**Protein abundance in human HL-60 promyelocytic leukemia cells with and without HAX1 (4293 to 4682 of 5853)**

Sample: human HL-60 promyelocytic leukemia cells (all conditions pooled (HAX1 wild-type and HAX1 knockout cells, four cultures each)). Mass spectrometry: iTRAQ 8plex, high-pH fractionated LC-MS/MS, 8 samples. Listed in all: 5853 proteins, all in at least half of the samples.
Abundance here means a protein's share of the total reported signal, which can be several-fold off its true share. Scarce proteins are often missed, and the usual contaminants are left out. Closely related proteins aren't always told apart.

NAGK (N-acetyl-D-glucosamine kinase): 37 ppm; TAF12 (Transcription initiation factor TFIID subunit 12): 37 ppm; PNPLA2 (Patatin-like phospholipase domain-containing protein 2): 37 ppm; NME7 (Nucleoside diphosphate kinase homolog 7): 37 ppm; SZRD1 (SUZ RNA-binding domain-containing): 37 ppm; EPG5 (Ectopic P granules protein 5 homolog): 37 ppm; DOK1 (Docking protein 1): 37 ppm; KPTN (KICSTOR complex protein kaptin): 37 ppm; EMSY (BRCA2-interacting transcriptional repressor EMSY): 37 ppm.
CTBP2 (C-terminal-binding protein 2): 37 ppm; CHKA (Choline kinase alpha): 37 ppm; RIPOR1 (Rho family-interacting cell polarization regulator 1): 37 ppm; SCD5 (Stearoyl-CoA desaturase 5): 36 ppm; BRI3BP (BRI3-binding protein): 36 ppm; TAF3 (Transcription initiation factor TFIID subunit 3): 36 ppm; TAF10 (Transcription initiation factor TFIID subunit 10): 36 ppm; MPI (Mannose-6-phosphate isomerase): 36 ppm; CDAN1 (Codanin-1): 36 ppm.
ERICH1 (Glutamate-rich protein 1): 36 ppm; BRCC3 (Lys-63-specific deubiquitinase BRCC36): 36 ppm; CERS2 (Ceramide synthase 2): 36 ppm; PSMB10 (Proteasome subunit beta type-10): 36 ppm; OGFOD3 (2-oxoglutarate and iron-dependent oxygenase domain-containing protein 3): 36 ppm; OSGEPL1 (tRNA N6-adenosine threonylcarbamoyltransferase, mitochondrial): 36 ppm; FAM32A (Protein FAM32A): 36 ppm; KLHL26 (Kelch-like protein 26): 36 ppm; IL2RG (Cytokine receptor common subunit gamma): 36 ppm.
FLVCR1 (Choline/ethanolamine transporter FLVCR1): 36 ppm; TACO1 (Translational activator of cytochrome c oxidase 1): 36 ppm; BCL2L13 (Bcl-2-like protein 13): 36 ppm; SLMAP (Sarcolemmal membrane-associated protein): 36 ppm; TIMM9 (Mitochondrial import inner membrane translocase subunit Tim9): 36 ppm; UBQLN2 (Ubiquilin-2): 36 ppm; CHM (Rab proteins geranylgeranyltransferase component A 1): 36 ppm; ZFX/ZFY (Zinc finger X-chromosomal protein): 36 ppm; SSR3 (Translocon-associated protein subunit gamma): 36 ppm.
STYX (Serine/threonine/tyrosine-interacting protein): 36 ppm; MFF (Mitochondrial fission factor): 36 ppm; GDE1 (Glycerophosphodiester phosphodiesterase 1): 36 ppm; PINX1 (PIN2/TERF1-interacting telomerase inhibitor 1): 36 ppm; LGALS9 (Galectin-9): 36 ppm; MRPL51 (Large ribosomal subunit protein mL51): 36 ppm; BAIAP2 (BAR/IMD domain-containing adapter protein 2): 36 ppm; THAP12 (52 kDa repressor of the inhibitor of the protein kinase): 36 ppm; TMSB4X/TMSB10 (Thymosin beta-4): 36 ppm.
SPATS2 (Spermatogenesis-associated serine-rich protein 2): 36 ppm; SLC43A3 (Equilibrative nucleobase transporter 1): 36 ppm; HYCC1 (Hyccin): 36 ppm; KDM4A (Lysine-specific demethylase 4A): 36 ppm; FIG4 (Polyphosphoinositide phosphatase): 36 ppm; MUS81 (Structure-specific endonuclease subunit MUS81): 36 ppm; UBXN6 (UBX domain-containing protein 6): 36 ppm; CNOT4 (CCR4-NOT transcription complex subunit 4): 36 ppm; POLE3 (DNA polymerase epsilon subunit 3): 36 ppm.
ZMIZ1 (Zinc finger MIZ domain-containing protein 1): 36 ppm; EP300 (Histone acetyltransferase p300): 36 ppm; NEK1 (Serine/threonine-protein kinase Nek1): 36 ppm; PPP2R3C (Serine/threonine-protein phosphatase 2A regulatory subunit B'' subunit gamma): 35 ppm; WRN (Bifunctional 3'-5' exonuclease/ATP-dependent helicase WRN): 35 ppm; PNISR (Arginine/serine-rich protein PNISR): 35 ppm; LDB1 (LIM domain-binding protein 1): 35 ppm; CACUL1 (CDK2-associated and cullin domain-containing protein 1): 35 ppm; ODR4 (Protein odr-4 homolog): 35 ppm.
BLTP2 (Bridge-like lipid transfer protein family member 2): 35 ppm; ZC3H13 (Zinc finger CCCH domain-containing protein 13): 35 ppm; CERS6 (Ceramide synthase 6): 35 ppm; REEP4 (Receptor expression-enhancing protein 4): 35 ppm; SRFBP1 (Serum response factor-binding protein 1): 35 ppm; EXOG (Nuclease EXOG, mitochondrial): 35 ppm; PON2 (Serum paraoxonase/arylesterase 2): 35 ppm; METTL15 (12S rRNA N(4)-cytidine methyltransferase METTL15): 35 ppm; RAPGEF6 (Rap guanine nucleotide exchange factor 6): 35 ppm.
ADO (2-aminoethanethiol dioxygenase): 35 ppm; CYBC1 (Cytochrome b-245 chaperone 1): 35 ppm; AIF1 (Allograft inflammatory factor 1): 35 ppm; EEF1AKMT4/EEF1AKMT4-ECE2 (EEF1A lysine methyltransferase 4): 35 ppm; FAM204A (Protein FAM204A): 35 ppm; PRPF39 (Pre-mRNA-processing factor 39): 35 ppm; AKT1 (RAC-alpha serine/threonine-protein kinase): 35 ppm; PKMYT1 (Membrane-associated tyrosine- and threonine-specific cdc2-inhibitory kinase): 35 ppm; BNIP2 (BCL2/adenovirus E1B 19 kDa protein-interacting protein 2): 35 ppm.
EPS8 (Epidermal growth factor receptor kinase substrate 8): 35 ppm; RASA1 (Ras GTPase-activating protein 1): 35 ppm; UQCR10 (Cytochrome b-c1 complex subunit 9): 35 ppm; MAP1B (Microtubule-associated protein 1B): 35 ppm; POMK (Protein O-mannose kinase): 35 ppm; KIDINS220 (Kinase D-interacting substrate of 220 kDa): 35 ppm; MGST3 (Glutathione S-transferase 3, mitochondrial): 35 ppm; PIK3R2 (Phosphatidylinositol 3-kinase regulatory subunit beta): 35 ppm; CYBA (Cytochrome b-245 light chain): 35 ppm.
RIN3 (Ras and Rab interactor 3): 35 ppm; NDUFAF7 (Protein arginine methyltransferase NDUFAF7, mitochondrial): 35 ppm; CRLF3 (Cytokine receptor-like factor 3): 35 ppm; DSCC1 (Sister chromatid cohesion protein DCC1): 35 ppm; CDO1 (Cysteine dioxygenase type 1): 34 ppm; DENND4B (DENN domain-containing protein 4B): 34 ppm; ATP6V1D (V-type proton ATPase subunit D): 34 ppm; NCBP2 (Nuclear cap-binding protein subunit 2): 34 ppm; FUCA1 (Tissue alpha-L-fucosidase): 34 ppm.
HS1BP3 (HCLS1-binding protein 3): 34 ppm; SUPT7L (STAGA complex 65 subunit gamma): 34 ppm; SLU7 (Pre-mRNA-splicing factor SLU7): 34 ppm; DSN1 (Kinetochore-associated protein DSN1 homolog): 34 ppm; TRAPPC9 (Trafficking protein particle complex subunit 9): 34 ppm; GM2A (Ganglioside GM2 activator): 34 ppm; C1orf50 (Uncharacterized protein C1orf50): 34 ppm; LSM3 (U6 snRNA-associated Sm-like protein LSm3): 34 ppm; TERF1 (Telomeric repeat-binding factor 1): 34 ppm.
CD33 (Myeloid cell surface antigen CD33): 34 ppm; WDR73 (Integrator complex assembly factor WDR73): 34 ppm; PIK3CG (Phosphatidylinositol 4,5-bisphosphate 3-kinase catalytic subunit gamma isoform): 34 ppm; ENGASE (Cytosolic endo-beta-N-acetylglucosaminidase): 34 ppm; SPIN4 (Spindlin-4): 34 ppm; SLC35A4 (SLC35A4 upstream open reading frame protein): 34 ppm; MZT1 (Mitotic-spindle organizing protein 1): 34 ppm; FBXL18 (F-box/LRR-repeat protein 18): 34 ppm; USF2 (Upstream stimulatory factor 2): 34 ppm.
UEVLD (Ubiquitin-conjugating enzyme E2 variant 3): 34 ppm; LTN1 (E3 ubiquitin-protein ligase listerin): 34 ppm; BABAM2 (BRISC and BRCA1-A complex member 2): 34 ppm; HLA-E (HLA class I histocompatibility antigen, alpha chain E): 34 ppm; EHHADH (Peroxisomal bifunctional enzyme): 34 ppm; IFT20 (Intraflagellar transport protein 20 homolog): 34 ppm; TMEM11 (Transmembrane protein 11, mitochondrial): 34 ppm; PPIL3 (Peptidyl-prolyl cis-trans isomerase-like 3): 33 ppm; SRSF4 (Serine/arginine-rich splicing factor 4): 33 ppm.
GSE1 (Genetic suppressor element 1): 33 ppm; ENSA (Alpha-endosulfine): 33 ppm; PHACTR4 (Phosphatase and actin regulator 4): 33 ppm; KLHDC4 (Kelch domain-containing protein 4): 33 ppm; NUDT16 (U8 snoRNA-decapping enzyme): 33 ppm; GMNN (Geminin): 33 ppm; RAD51 (DNA repair protein RAD51 homolog 1): 33 ppm; SMG6 (Telomerase-binding protein EST1A): 33 ppm; CIAO3 (Cytosolic iron-sulfur assembly component 3): 33 ppm.
SERF2 (Small EDRK-rich factor 2): 33 ppm; FTSJ1 (tRNA (cytidine(32)/guanosine(34)-2'-O)-methyltransferase): 33 ppm; VPS41 (Vacuolar protein sorting-associated protein 41 homolog): 33 ppm; RBMS1 (RNA-binding motif, single-stranded-interacting protein 1): 33 ppm; CCDC43 (Coiled-coil domain-containing protein 43): 33 ppm; MT-ND4 (NADH-ubiquinone oxidoreductase chain 4): 33 ppm; RDH13 (Retinol dehydrogenase 13): 33 ppm; MCU (Calcium uniporter protein, mitochondrial): 33 ppm; NOL12 (Nucleolar protein 12): 33 ppm.
CRELD2 (Protein disulfide isomerase CRELD2): 33 ppm; CENPP (Centromere protein P): 33 ppm; YIPF4 (Protein YIPF4): 33 ppm; PRCP (Lysosomal Pro-X carboxypeptidase): 33 ppm; SPECC1L (Cytospin-A): 33 ppm; HVCN1 (Voltage-gated hydrogen channel 1): 33 ppm; ITPKA (Inositol-trisphosphate 3-kinase A): 33 ppm; CD38 (ADP-ribosyl cyclase/cyclic ADP-ribose hydrolase 1): 33 ppm; EHBP1 (EH domain-binding protein 1): 33 ppm.
F8A1 (40-kDa huntingtin-associated protein): 33 ppm; REPIN1 (DNA-binding protein REPIN1): 33 ppm; SLC35F2 (Solute carrier family 35 member F2): 33 ppm; SENP1 (Sentrin-specific protease 1): 33 ppm; ATP11C (Phospholipid-transporting ATPase IG): 33 ppm; GPR108 (Protein GPR108): 33 ppm; ABHD11 (sn-1-specific diacylglycerol lipase ABHD11): 33 ppm; IER3IP1 (Immediate early response 3-interacting protein 1): 33 ppm; STRIP1 (Striatin-interacting protein 1): 33 ppm.
TMX4 (Thioredoxin-related transmembrane protein 4): 33 ppm; C16orf54 (Transmembrane protein C16orf54): 33 ppm; PDK1 ([Pyruvate dehydrogenase (acetyl-transferring)] kinase isozyme 1, mitochondrial): 32 ppm; FOXP1 (Forkhead box protein P1): 32 ppm; POT1 (Protection of telomeres protein 1): 32 ppm; NHLRC3 (NHL repeat-containing protein 3): 32 ppm; RGS18 (Regulator of G-protein signaling 18): 32 ppm; MRM2 (rRNA methyltransferase 2, mitochondrial): 32 ppm; CEP78 (Centrosomal protein of 78 kDa): 32 ppm.
ERI1 (3'-5' exoribonuclease 1): 32 ppm; CARD19 (Caspase recruitment domain-containing protein 19): 32 ppm; NPC1 (NPC intracellular cholesterol transporter 1): 32 ppm; IKBIP (Inhibitor of nuclear factor kappa-B kinase-interacting protein): 32 ppm; SOD2 (Superoxide dismutase [Mn], mitochondrial): 32 ppm; SPINDOC (Spindlin interactor and repressor of chromatin-binding protein): 32 ppm; FYCO1 (FYVE and coiled-coil domain-containing protein 1): 32 ppm; ARGLU1 (Arginine and glutamate-rich protein 1): 32 ppm; MTFR1L (Mitochondrial fission regulator 1-like): 32 ppm.
ABRACL (Costars family protein ABRACL): 32 ppm; MRPS21 (Small ribosomal subunit protein bS21m): 32 ppm; CDKN2AIPNL (CDKN2AIP N-terminal-like protein): 32 ppm; CBFA2T3/RUNX1T1 (Protein CBFA2T3): 32 ppm; MAX (Protein max): 32 ppm; XYLT1 (Xylosyltransferase 1): 32 ppm; GPN3 (GPN-loop GTPase 3): 32 ppm; ING3 (Inhibitor of growth protein 3): 32 ppm; GMDS (GDP-mannose 4,6 dehydratase): 32 ppm.
CLGN (Calmegin): 32 ppm; DBT (Lipoamide acyltransferase component of branched-chain alpha-keto acid dehydrogenase complex, mitochondrial): 32 ppm; NUDT18 (8-oxo-dGDP phosphatase NUDT18): 32 ppm; GOSR2 (Golgi SNAP receptor complex member 2): 32 ppm; FLYWCH2 (FLYWCH family member 2): 32 ppm; NUFIP1 (FMR1-interacting protein NUFIP1): 32 ppm; ESPL1 (Separin): 32 ppm; GDI1 (Rab GDP dissociation inhibitor alpha): 32 ppm; DYM (Dymeclin): 32 ppm.
ALKBH8 (tRNA (carboxymethyluridine(34)-5-O)-methyltransferase ALKBH8): 32 ppm; CLC (Galectin-10): 32 ppm; FADS1 (Acyl-CoA (8-3)-desaturase): 32 ppm; CRBN (Protein cereblon): 32 ppm; RCSD1 (CapZ-interacting protein): 32 ppm; CHMP2A (Charged multivesicular body protein 2a): 32 ppm; MIER1 (Mesoderm induction early response protein 1): 32 ppm; RMI2 (RecQ-mediated genome instability protein 2): 32 ppm; PCBD2 (Pterin-4-alpha-carbinolamine dehydratase 2): 32 ppm.
PEX11B (Peroxisomal membrane protein 11B): 32 ppm; C19orf47 (Uncharacterized protein C19orf47): 32 ppm; AGMAT (Guanidino acid hydrolase, mitochondrial): 32 ppm; CEP350 (Centrosome-associated protein 350): 32 ppm; TMEM38B (Trimeric intracellular cation channel type B): 32 ppm; DR1 (Protein Dr1): 32 ppm; ZNFX1 (NFX1-type zinc finger-containing protein 1): 32 ppm; UQCRQ (Cytochrome b-c1 complex subunit 8): 32 ppm; AAK1 (AP2-associated protein kinase 1): 32 ppm.
TRAF6 (TNF receptor-associated factor 6): 32 ppm; MYOM2 (Myomesin-2): 32 ppm; TNFAIP8 (Tumor necrosis factor alpha-induced protein 8): 32 ppm; WBP4 (WW domain-binding protein 4): 31 ppm; IFT25 (Intraflagellar transport protein 25 homolog): 31 ppm; CC2D1A (Coiled-coil and C2 domain-containing protein 1A): 31 ppm; FAM234B (Protein FAM234B): 31 ppm; CCDC59 (Thyroid transcription factor 1-associated protein 26): 31 ppm; FAM91A1 (Protein FAM91A1): 31 ppm.
EMC8 (ER membrane protein complex subunit 8): 31 ppm; ST3GAL2 (CMP-N-acetylneuraminate-beta-galactosamide-alpha-2,3-sialyltransferase 2): 31 ppm; ENY2 (Transcription and mRNA export factor ENY2): 31 ppm; GSK3A (Glycogen synthase kinase-3 alpha): 31 ppm; COA3 (Cytochrome c oxidase assembly factor 3 homolog, mitochondrial): 31 ppm; TRAM1 (Translocating chain-associated membrane protein 1): 31 ppm; MTARC2 (Mitochondrial amidoxime reducing component 2): 31 ppm; CHMP3 (Charged multivesicular body protein 3): 31 ppm; PACC1 (Proton-activated chloride channel): 31 ppm.
TUBB2A/TUBB2B (Tubulin beta-2A chain): 31 ppm; POLE2 (DNA polymerase epsilon subunit 2): 31 ppm; IFT56 (Intraflagellar transport protein 56): 31 ppm; HSBP1 (Heat shock factor-binding protein 1): 31 ppm; BLOC1S1 (Biogenesis of lysosome-related organelles complex 1 subunit 1): 31 ppm; RAB9A (Ras-related protein Rab-9A): 31 ppm; TRMT10A (tRNA methyltransferase 10 homolog A): 31 ppm; JAK3 (Tyrosine-protein kinase JAK3): 31 ppm; UTP23 (rRNA-processing protein UTP23 homolog): 31 ppm.
RABAC1 (Prenylated Rab acceptor protein 1): 31 ppm; TATDN2 (3'-5' RNA nuclease TATDN2): 31 ppm; PARP10 (Protein mono-ADP-ribosyltransferase PARP10): 31 ppm; TADA1 (Transcriptional adapter 1): 31 ppm; DTX2 (Probable E3 ubiquitin-protein ligase DTX2): 31 ppm; NEU1 (Sialidase-1): 31 ppm; TUBA8 (Tubulin alpha-8 chain): 31 ppm; PNKD (Probable thioesterase PNKD): 31 ppm; RPL37 (Large ribosomal subunit protein eL37): 31 ppm.
TUT1 (Speckle targeted PIP5K1A-regulated poly(A) polymerase): 31 ppm; MTMR14 (Phosphatidylinositol-3,5-bisphosphate 3-phosphatase MTMR14): 31 ppm; ARHGAP11A (Rho GTPase-activating protein 11A): 31 ppm; GCHFR (GTP cyclohydrolase 1 feedback regulatory protein): 31 ppm; DAGLB (Diacylglycerol lipase-beta): 31 ppm; PAXIP1 (PAX-interacting protein 1): 31 ppm; ATG101 (Autophagy-related protein 101): 31 ppm; YOD1 (Ubiquitin thioesterase OTU1): 31 ppm; PTRH2 (Peptidyl-tRNA hydrolase 2, mitochondrial): 31 ppm.
RFXAP (Regulatory factor X-associated protein): 31 ppm; SPATS2L (SPATS2-like protein): 31 ppm; MIF4GD (MIF4G domain-containing protein): 31 ppm; BAG4 (BAG family molecular chaperone regulator 4): 31 ppm; CCNH (Cyclin-H): 30 ppm; BRMS1 (Breast cancer metastasis-suppressor 1): 30 ppm; ACOT13 (Acyl-coenzyme A thioesterase 13): 30 ppm; PCYOX1L (Prenylcysteine oxidase 1-like): 30 ppm; TRPT1 (tRNA 2'-phosphotransferase 1): 30 ppm.
DUSP11 (RNA/RNP complex-1-interacting phosphatase): 30 ppm; RETSAT (All-trans-retinol 13,14-reductase): 30 ppm; SFXN2 (Sideroflexin-2): 30 ppm; ZNF592 (Zinc finger protein 592): 30 ppm; TRMU (Mitochondrial tRNA-specific 2-thiouridylase 1): 30 ppm; MCL1 (Induced myeloid leukemia cell differentiation protein Mcl-1): 30 ppm; FCF1 (rRNA-processing protein FCF1 homolog): 30 ppm; POP4 (Ribonuclease P protein subunit p29): 30 ppm; SCO2 (Protein SCO2 homolog, mitochondrial): 30 ppm.
KIAA1143 (Uncharacterized protein KIAA1143): 30 ppm; SNIP1 (Smad nuclear-interacting protein 1): 30 ppm; ITGB1BP1 (Integrin beta-1-binding protein 1): 30 ppm; COQ6 (Ubiquinone biosynthesis monooxygenase COQ6, mitochondrial): 30 ppm; DHDDS (Dehydrodolichyl diphosphate synthase complex subunit DHDDS): 30 ppm; SLC39A6 (Zinc transporter ZIP6): 30 ppm; MSH3 (DNA mismatch repair protein Msh3): 30 ppm; L3MBTL2 (Lethal(3)malignant brain tumor-like protein 2): 30 ppm; PARL (Presenilin-associated rhomboid-like protein, mitochondrial): 30 ppm.
HEATR6 (HEAT repeat-containing protein 6): 30 ppm; UQCC2 (Ubiquinol-cytochrome c reductase complex assembly factor 2): 30 ppm; SINHCAF (SIN3-HDAC complex-associated factor): 30 ppm; NDUFS7 (NADH dehydrogenase [ubiquinone] iron-sulfur protein 7, mitochondrial): 30 ppm; ZNF384 (Zinc finger protein 384): 30 ppm; CENPV (Centromere protein V): 30 ppm; TMEM131L (Transmembrane protein 131-like): 30 ppm; COQ9 (Ubiquinone biosynthesis protein COQ9, mitochondrial): 30 ppm; TAF1C (TATA box-binding protein-associated factor RNA polymerase I subunit C): 30 ppm.
SPTLC2 (Serine palmitoyltransferase 2): 30 ppm; GMEB1 (Glucocorticoid modulatory element-binding protein 1): 30 ppm; ZNF385A (Zinc finger protein 385A): 30 ppm; LDLRAP1 (Low density lipoprotein receptor adapter protein 1): 30 ppm; PPP1CC (Serine/threonine-protein phosphatase PP1-gamma catalytic subunit): 30 ppm; ANTXR2 (Anthrax toxin receptor 2): 29 ppm; RPP38 (Ribonuclease P protein subunit p38): 29 ppm; AGO1 (Protein argonaute-1): 29 ppm; PRR12 (Proline-rich protein 12): 29 ppm.
CEP192 (Centrosomal protein of 192 kDa): 29 ppm; EPDR1 (Mammalian ependymin-related protein 1): 29 ppm; MYSM1 (Deubiquitinase MYSM1): 29 ppm; MRPS16 (Small ribosomal subunit protein bS16m): 29 ppm; ZDHHC17 (Palmitoyltransferase ZDHHC17): 29 ppm; TIMM29 (Mitochondrial import inner membrane translocase subunit Tim29): 29 ppm; NPRL3 (GATOR1 complex protein NPRL3): 29 ppm; HLCS (Biotin--protein ligase): 29 ppm; SPDL1 (Protein Spindly): 29 ppm.
PTPN9 (Tyrosine-protein phosphatase non-receptor type 9): 29 ppm; PUS3 (tRNA pseudouridine(38/39) synthase): 29 ppm; POLR2F (DNA-directed RNA polymerases I, II, and III subunit RPABC2): 29 ppm; BCKDHB (2-oxoisovalerate dehydrogenase subunit beta, mitochondrial): 29 ppm; ITFG2 (KICSTOR complex protein ITFG2): 29 ppm; MARK3 (MAP/microtubule affinity-regulating kinase 3): 29 ppm; HSF1 (Heat shock factor protein 1): 29 ppm; RB1CC1 (RB1-inducible coiled-coil protein 1): 29 ppm; PLPPR3 (Phospholipid phosphatase-related protein type 3): 29 ppm.
ERBIN (Erbin): 29 ppm; RXRB (Retinoic acid receptor RXR-beta): 29 ppm; UNC119 (Protein unc-119 homolog A): 29 ppm; MVB12A (Multivesicular body subunit 12A): 29 ppm; KIAA0319L (Dyslexia-associated protein KIAA0319-like protein): 29 ppm; MTFP1 (Mitochondrial fission process protein 1): 29 ppm; TRIM32 (E3 ubiquitin-protein ligase TRIM32): 29 ppm; GGT2P/GGT1/GGT3P (Inactive glutathione hydrolase 2): 29 ppm; DAPK3 (Death-associated protein kinase 3): 29 ppm.
TRIP11 (Thyroid receptor-interacting protein 11): 29 ppm; SMARCAL1 (SWI/SNF-related matrix-associated actin-dependent regulator of chromatin subfamily A-like protein 1): 29 ppm; TTC33 (Tetratricopeptide repeat protein 33): 29 ppm; CBX2 (Chromobox protein homolog 2): 29 ppm; C1orf122 (Uncharacterized protein C1orf122): 29 ppm; HDAC6 (Protein deacetylase HDAC6): 29 ppm; PTGS1 (Prostaglandin G/H synthase 1): 29 ppm; PYCR3 (Pyrroline-5-carboxylate reductase 3): 29 ppm; MRPS24 (Small ribosomal subunit protein uS3m): 29 ppm.
MT-ND1 (NADH-ubiquinone oxidoreductase chain 1): 29 ppm; RNF138 (E3 ubiquitin-protein ligase RNF138): 29 ppm; EVI2B (Protein EVI2B): 29 ppm; BORCS8 (BLOC-1-related complex subunit 8): 28 ppm; IQGAP3 (Ras GTPase-activating-like protein IQGAP3): 28 ppm; NRM (Nurim): 28 ppm; OCIAD1 (OCIA domain-containing protein 1): 28 ppm; WDR81 (WD repeat-containing protein 81): 28 ppm; MKRN2 (E3 ubiquitin-protein ligase makorin-2): 28 ppm.
CASP7 (Caspase-7): 28 ppm; USE1 (Vesicle transport protein USE1): 28 ppm; ABI3 (ABI gene family member 3): 28 ppm; SNUPN (Snurportin-1): 28 ppm; TPRKB (EKC/KEOPS complex subunit TPRKB): 28 ppm; HJURP (Holliday junction recognition protein): 28 ppm; CRYBG3 (Very large A-kinase anchor protein): 28 ppm; TMED7 (Transmembrane emp24 domain-containing protein 7): 28 ppm; TENT5A (Terminal nucleotidyltransferase 5A): 28 ppm.
GNE (Bifunctional UDP-N-acetylglucosamine 2-epimerase/N-acetylmannosamine kinase): 28 ppm; TNRC6B (Trinucleotide repeat-containing gene 6B protein): 28 ppm; VAPB (Vesicle-associated membrane protein-associated protein B/C): 28 ppm; C11orf68 (UPF0696 protein C11orf68): 28 ppm; CRAMP1 (Protein cramped-like): 28 ppm; PXMP2 (Peroxisomal membrane protein 2): 28 ppm; LYRM4 (LYR motif-containing protein 4): 28 ppm; COX17 (Cytochrome c oxidase copper chaperone): 28 ppm; RWDD1 (RWD domain-containing protein 1): 28 ppm.
ABL2 (Tyrosine-protein kinase ABL2): 28 ppm; RANBP10 (Ran-binding protein 10): 28 ppm; SLC19A1 (Reduced folate transporter): 28 ppm; ANAPC10 (Anaphase-promoting complex subunit 10): 28 ppm; INO80 (Chromatin-remodeling ATPase INO80): 28 ppm; NPAT (Protein NPAT): 28 ppm; RAB6B (Ras-related protein Rab-6B): 28 ppm; ST3GAL4 (CMP-N-acetylneuraminate-beta-galactosamide-alpha-2,3-sialyltransferase 4): 28 ppm; L3MBTL3 (Lethal(3)malignant brain tumor-like protein 3): 28 ppm.
SCO1 (Protein SCO1 homolog, mitochondrial): 28 ppm; SP1 (Transcription factor Sp1): 28 ppm; TADA3 (Transcriptional adapter 3): 28 ppm; ZCRB1 (Zinc finger CCHC-type and RNA-binding motif-containing protein 1): 28 ppm; PLXND1 (Plexin-D1): 28 ppm; AMMECR1 (Nuclear protein AMMECR1): 28 ppm; ALMS1 (Centrosome-associated protein ALMS1): 28 ppm; EEF1AKMT2 (EEF1A lysine methyltransferase 2): 28 ppm; COMMD1 (COMM domain-containing protein 1): 28 ppm.
GRN (Progranulin): 28 ppm; NGRN (Neugrin): 28 ppm; LRRC57 (Leucine-rich repeat-containing protein 57): 28 ppm.